ERO1A (ERO1-like (S. cerevisiae)) in Equus caballus

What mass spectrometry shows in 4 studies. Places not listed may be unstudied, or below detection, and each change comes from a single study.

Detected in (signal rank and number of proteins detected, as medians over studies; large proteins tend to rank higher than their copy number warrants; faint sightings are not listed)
* myofibroblasts	no. 270 of 3200 (1 study)
* superficial digital flexor tendon	no. 860 of 4600 (1 study)
* deep digital flexor tendon	no. 800 of 3900 (1 study)
* common digital extensor tendon	no. 830 of 3800 (1 study)
* left ventricle	no. 1800 of 3600 (2 studies, 1300 to 2200)
* left atrium	no. 1800 of 3800 (2 studies, 1500 to 2100)
* right atrium	no. 1900 of 3900 (2 studies, 1500 to 2300)
* right ventricle	no. 2100 of 4600 (1 study)